**Beta-hexosaminidase (HEXB), Equus caballus**

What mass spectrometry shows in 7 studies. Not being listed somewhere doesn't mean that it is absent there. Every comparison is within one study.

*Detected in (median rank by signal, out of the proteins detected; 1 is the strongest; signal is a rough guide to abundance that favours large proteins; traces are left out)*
- yolk sac fluid — no. 52 of 660 (1 study)
- seminal plasma — no. 66 of 550 (1 study)
- uterine fluid — no. 120 of 360 (1 study)
- endometrium — no. 590 of 2000 (1 study)
- myofibroblasts — no. 820 of 3200 (1 study)
- deep digital flexor tendon — no. 1000 of 3900 (1 study)
- articular cartilage — no. 920 of 3000 (1 study)
- superficial digital flexor tendon — no. 1200 of 4600 (1 study)
- common digital extensor tendon — no. 1300 of 3800 (1 study)
- left atrium — no. 2100 of 3100 (1 study)
- right atrium — no. 2100 of 3000 (1 study)